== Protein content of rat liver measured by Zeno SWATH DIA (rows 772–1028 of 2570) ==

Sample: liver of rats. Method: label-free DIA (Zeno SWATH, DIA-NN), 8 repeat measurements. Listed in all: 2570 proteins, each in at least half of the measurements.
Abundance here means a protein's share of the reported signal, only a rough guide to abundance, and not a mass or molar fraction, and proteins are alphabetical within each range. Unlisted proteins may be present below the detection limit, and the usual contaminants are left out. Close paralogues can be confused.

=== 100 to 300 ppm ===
Aadac (Arylacetamide deacetylase); Acnat2 (Acyl-coenzyme A amino acid N-acyltransferase 2); Adh4 (All-trans-retinol dehydrogenase [NAD(+)] ADH4); Afm (Afamin); Aga (N(4)-(Beta-N-acetylglucosaminyl)-L-asparaginase); Agxt (Alanine--glyoxylate aminotransferase); Akr1c18 (Aldo-keto reductase family 1 member C18); Anp32b (Acidic leucine-rich nuclear phosphoprotein 32 family member B); Anpep (Aminopeptidase N); Anxa5 (Annexin A5); Aox2 (Aldehyde oxidase 2); Ap1b1 (AP-1 complex subunit beta-1); Ap2a2 (AP-2 complex subunit alpha-2); Ap2b1 (AP-2 complex subunit beta); Ap2s1 (AP-2 complex subunit sigma); Apcs (Serum amyloid P-component); Apeh (Acylamino-acid-releasing enzyme); Arcn1 (Coatomer subunit delta); Arf2 (ADP-ribosylation factor 2); Arf6 (ADP-ribosylation factor 6).
Arpc1a (Actin-related protein 2/3 complex subunit 1A); Arpc5 (Actin-related protein 2/3 complex subunit 5); As3mt (Arsenite methyltransferase); Atad3a (ATPase family AAA domain-containing protein 3A); Atl1 (Atlastin-1); Blmh (Bleomycin hydrolase); Cacybp (Calcyclin-binding protein); Cald1 (Non-muscle caldesmon); Caprin1 (Caprin-1); Cast (Calpastatin); Cbr4 (3-oxoacyl-[acyl-carrier-protein] reductase); Ccdc51 (Mitochondrial potassium channel); Cdc37 (Hsp90 co-chaperone Cdc37); Cept1 (Choline/ethanolaminephosphotransferase 1); Clic4 (Chloride intracellular channel protein 4); Clpx (ATP-dependent clpX-like chaperone, mitochondrial); Cltb (Clathrin light chain B); Clybl (Citramalyl-CoA lyase, mitochondrial); Cmas (N-acylneuraminate cytidylyltransferase); Copb1 (Coatomer subunit beta).
Copb2 (Coatomer subunit beta'); Coq9 (Ubiquinone biosynthesis protein COQ9, mitochondrial); Cotl1 (Coactosin-like protein); Cp (Ceruloplasmin); Cpped1 (Serine/threonine-protein phosphatase CPPED1); Cpt1a (Carnitine O-palmitoyltransferase 1, liver isoform); Cpt1b (Carnitine O-palmitoyltransferase 1, muscle isoform); Creld2 (Protein disulfide isomerase Creld2); Crip1 (Cysteine-rich protein 1); Crp (C-reactive protein); Csrp1 (Cysteine and glycine-rich protein 1); Cstb (Cystatin-B); Ctsl (Procathepsin L); Cyp2b1 (Cytochrome P450 2B1); Cyp2b2 (Cytochrome P450 2B2); Cyp2c13 (Cytochrome P450 2C13, male-specific); Cyp4a12 (Cytochrome P450 4A12); Cyp4a14 (Cytochrome P450 4A14); Cyp4a2 (Cytochrome P450 4A2); Cyp4f4 (Cytochrome P450 4F4).
D2hgdh (D-2-hydroxyglutarate dehydrogenase, mitochondrial); Dars1 (Aspartate--tRNA ligase, cytoplasmic); Dctn2 (Dynactin subunit 2); Ddb1 (DNA damage-binding protein 1); Ddx1 (ATP-dependent RNA helicase DDX1); Decr2 (Peroxisomal 2,4-dienoyl-CoA reductase [(3E)-enoyl-CoA-producing]); Dynll1 (Dynein light chain 1, cytoplasmic); Ehd1 (EH domain-containing protein 1); Ei24 (Etoposide-induced protein 2.4 homolog); Eif2s1 (Eukaryotic translation initiation factor 2 subunit 1); Eif3a (Eukaryotic translation initiation factor 3 subunit A); Eif3c (Eukaryotic translation initiation factor 3 subunit C); Eif3d (Eukaryotic translation initiation factor 3 subunit D); Eif3j (Eukaryotic translation initiation factor 3 subunit J); Eif4e (Eukaryotic translation initiation factor 4E); Eif5 (Eukaryotic translation initiation factor 5); Eif6 (Eukaryotic translation initiation factor 6); Elavl1 (ELAV-like protein 1); Elob (Elongin-B); Eloc (Elongin-C).
Emc10 (ER membrane protein complex subunit 10); Ephx2 (Bifunctional epoxide hydrolase 2); Erlin2 (Erlin-2); Etf1 (Eukaryotic peptide chain release factor subunit 1); F2 (Prothrombin); Faah (Fatty-acid amide hydrolase 1); Fads1 (Acyl-CoA (8-3)-desaturase); Fam136a (Protein FAM136A); Fbl (rRNA 2'-O-methyltransferase fibrillarin); Fcgr2 (Low affinity immunoglobulin gamma Fc region receptor II); Flnc (Filamin-C); Galm (Galactose mutarotase); Gdi1 (Rab GDP dissociation inhibitor alpha); Ggact (Gamma-glutamylaminecyclotransferase); Gjb1 (Gap junction beta-1 protein); Glod4 (Glyoxalase domain-containing protein 4); Glrx (Glutaredoxin-1); Gnb1 (Guanine nucleotide-binding protein G(I)/G(S)/G(T) subunit beta-1); Gnb2 (Guanine nucleotide-binding protein G(I)/G(S)/G(T) subunit beta-2); Gorasp2 (Golgi reassembly-stacking protein 2).
Gphn (Gephyrin); Gpx4 (Phospholipid hydroperoxide glutathione peroxidase); Gsta5 (Glutathione S-transferase alpha-5); Gstp1 (Glutathione S-transferase P); Gstt1 (Glutathione S-transferase theta-1); Gusb (Beta-glucuronidase); Hdgf (Hepatoma-derived growth factor); Hibch (3-hydroxyisobutyryl-CoA hydrolase, mitochondrial); Hmgb2 (High mobility group protein B2); Hmgn5 (High mobility group nucleosome-binding domain-containing protein 5); Hnrnph1 (Heterogeneous nuclear ribonucleoprotein H); Hrg (Histidine-rich glycoprotein); Hsd17b12 (Very-long-chain 3-oxoacyl-CoA reductase); Hsd17b7 (3-keto-steroid reductase/17-beta-hydroxysteroid dehydrogenase 7); Hsdl2 (Hydroxysteroid dehydrogenase-like protein 2); Hsph1 (Heat shock protein 105 kDa); Htra4 (Serine protease HTR4); Idh3a (Isocitrate dehydrogenase [NAD] subunit alpha, mitochondrial); Idh3B (Isocitrate dehydrogenase [NAD] subunit beta, mitochondrial); Idh3g (Isocitrate dehydrogenase [NAD] subunit gamma 1, mitochondrial).
Isoc1 (Isochorismatase domain-containing protein 1); Itgb1 (Integrin beta-1); Itih3 (Inter-alpha-trypsin inhibitor heavy chain H3); Iyd (Iodotyrosine deiodinase 1); Kars1 (Lysine--tRNA ligase); Khdrbs1 (KH domain-containing, RNA-binding, signal transduction-associated protein 1); Kpnb1 (Importin subunit beta-1); Kyat1 (Kynurenine--oxoglutarate transaminase 1); Kynu (Kynureninase); Lactb2 (Endoribonuclease LACTB2); Lamp1 (Lysosome-associated membrane glycoprotein 1); Lamp2 (Lysosome-associated membrane glycoprotein 2); Letm1 (Mitochondrial proton/calcium exchanger protein); Lgals1 (Galectin-1); Lhpp (Phospholysine phosphohistidine inorganic pyrophosphate phosphatase); Lmnb1 (Lamin-B1); Lonp2 (Lon protease homolog 2, peroxisomal); Lpp (Lipoma-preferred partner homolog); Lrp2 (Low-density lipoprotein receptor-related protein 2); Lrpap1 (Alpha-2-macroglobulin receptor-associated protein).
Lrpprc (Leucine-rich PPR motif-containing protein, mitochondrial); Lrrc8a (Volume-regulated anion channel subunit LRRC8A); Lypla2 (Acyl-protein thioesterase 2); Map1 (T-kininogen 1); Map4 (Microtubule-associated protein 4); Mapk14 (Mitogen-activated protein kinase 14); Mccc1 (Methylcrotonoyl-CoA carboxylase subunit alpha, mitochondrial); Mccc2 (Methylcrotonoyl-CoA carboxylase beta chain, mitochondrial); Mecr (Enoyl-[acyl-carrier-protein] reductase, mitochondrial); Mipep (Mitochondrial intermediate peptidase); Mlycd (Malonyl-CoA decarboxylase, mitochondrial); Mogs (Mannosyl-oligosaccharide glucosidase); Msra (Mitochondrial peptide methionine sulfoxide reductase); Msrb2 (Methionine-R-sulfoxide reductase B2, mitochondrial); Mvp (Major vault protein); Myh6 (Myosin-6); Nat8 (N-acetyltransferase 8); Naxd (ATP-dependent (S)-NAD(P)H-hydrate dehydratase); Ndufa9 (NADH dehydrogenase [ubiquinone] 1 alpha subcomplex subunit 9, mitochondrial); Ndufs2 (NADH dehydrogenase [ubiquinone] iron-sulfur protein 2, mitochondrial).
Nolc1 (Nucleolar and coiled-body phosphoprotein 1); Nsfl1c (NSFL1 cofactor p47); Nt5e (5'-nucleotidase); Nucb1 (Nucleobindin-1); Nudc (Nuclear migration protein nudC); Ola1 (Obg-like ATPase 1); Opa1 (Dynamin-like GTPase OPA1, mitochondrial); Oplah (5-oxoprolinase); Otub1 (Ubiquitin thioesterase OTUB1); Paics (Bifunctional phosphoribosylaminoimidazole carboxylase/phosphoribosylaminoimidazole succinocarboxamide synthetase); Pdap1 (28 kDa heat- and acid-stable phosphoprotein); Pdzk1 (Na(+)/H(+) exchange regulatory cofactor NHE-RF3); Pfdn2 (Prefoldin subunit 2); Pfkfb1 (6-phosphofructo-2-kinase/fructose-2,6-bisphosphatase 1); Pgrmc2 (Membrane-associated progesterone receptor component 2); Pigr (Polymeric immunoglobulin receptor); Pitpnb (Phosphatidylinositol transfer protein beta isoform); Plbd1 (Phospholipase B-like 1); Pmpca (Mitochondrial-processing peptidase subunit alpha); Ppm1a (Protein phosphatase 1A).
Ppp2ca (Serine/threonine-protein phosphatase 2A catalytic subunit alpha isoform); Ppp2r1b (Serine/threonine-protein phosphatase 2A 65 kDa regulatory subunit A beta isoform); Prkaca (cAMP-dependent protein kinase catalytic subunit alpha); Prkar1a (cAMP-dependent protein kinase type I-alpha regulatory subunit); Prkar2a (cAMP-dependent protein kinase type II-alpha regulatory subunit); Prodh2 (Hydroxyproline dehydrogenase); Prpf19 (Pre-mRNA-processing factor 19); Prps1 (Ribose-phosphate pyrophosphokinase 1); Prxl2a (Peroxiredoxin-like 2A); Psmb2 (Proteasome subunit beta type-2); Psmb6 (Proteasome subunit beta type-6); Psmb9 (Proteasome subunit beta type-9); Psmc4 (26S proteasome regulatory subunit 6B); Psmd1 (26S proteasome non-ATPase regulatory subunit 1); Psmd11 (26S proteasome non-ATPase regulatory subunit 11); Psmd13 (26S proteasome non-ATPase regulatory subunit 13); Psmd2 (26S proteasome non-ATPase regulatory subunit 2); Psmd9 (26S proteasome non-ATPase regulatory subunit 9); Psmf1 (Proteasome inhibitor PI31 subunit); Ptgr2 (Prostaglandin reductase 2).
Pyroxd2 (Pyridine nucleotide-disulfide oxidoreductase domain-containing protein 2); Q63010 (Liver carboxylesterase B-1); Rab10 (Ras-related protein Rab-10); Rab18 (Ras-related protein Rab-18); Rab8a (Ras-related protein Rab-8A); Rala (Ras-related protein Ral-A); Rbbp7 (Histone-binding protein RBBP7); Rbmx (RNA-binding motif protein, X chromosome); Rbp4 (Retinol-binding protein 4); Reep5 (Receptor expression-enhancing protein 5); Rmdn2 (Regulator of microtubule dynamics protein 2); Rpl18a (Large ribosomal subunit protein eL20); Rpl28 (Large ribosomal subunit protein eL28); Rpl29 (Large ribosomal subunit protein eL29); RT1-Aw2 (Class I histocompatibility antigen, Non-RT1.A alpha-1 chain); Sarnp (SAP domain-containing ribonucleoprotein); Scarb1 (Scavenger receptor class B member 1); Scg2 (Secretogranin-2); Scly (Selenocysteine lyase); Sdhd (Succinate dehydrogenase [ubiquinone] cytochrome b small subunit, mitochondrial).
Sec13 (Protein SEC13 homolog); Septin11 (Septin-11); Septin2 (Septin-2); Septin7 (Septin-7); Serpina6 (Corticosteroid-binding globulin); Serpinh1 (Serpin H1); Set (Protein SET); Sfxn1 (Sideroflexin-1); Sgta (Small glutamine-rich tetratricopeptide repeat-containing protein alpha); Skp1 (S-phase kinase-associated protein 1); Slc19a1 (Reduced folate transporter); Slc25a11 (Mitochondrial 2-oxoglutarate/malate carrier protein); Slc38a3 (Sodium-coupled neutral amino acid transporter 3); Srprb (Signal recognition particle receptor subunit beta); Ssbp1 (Single-stranded DNA-binding protein, mitochondrial); Ssr4 (Translocon-associated protein subunit delta); Steap4 (Metalloreductase STEAP4); Synj2bp (Synaptojanin-2-binding protein); Timm44 (Mitochondrial import inner membrane translocase subunit TIM44); Tmem30a (Cell cycle control protein 50A).
Tnnt3 (Troponin T, fast skeletal muscle); Tomm40 (Mitochondrial import receptor subunit TOM40 homolog); Tomm70 (Mitochondrial import receptor subunit TOM70); Tpp1 (Tripeptidyl-peptidase 1); Txn2 (Thioredoxin, mitochondrial); Txndc12 (Thioredoxin domain-containing protein 12); Tymp (Thymidine phosphorylase); Ube2i (SUMO-conjugating enzyme UBC9); Ubqln1 (Ubiquilin-1); Ufc1 (Ubiquitin-fold modifier-conjugating enzyme 1); Ufl1 (E3 UFM1-protein ligase 1); Ufm1 (Ubiquitin-fold modifier 1); Ugt1a5 (UDP-glucuronosyltransferase 1A5); Vars1 (Valine--tRNA ligase); Vps26a (Vacuolar protein sorting-associated protein 26A); Vps4a (Vacuolar protein sorting-associated protein 4A); Ywhaq (14-3-3 protein theta).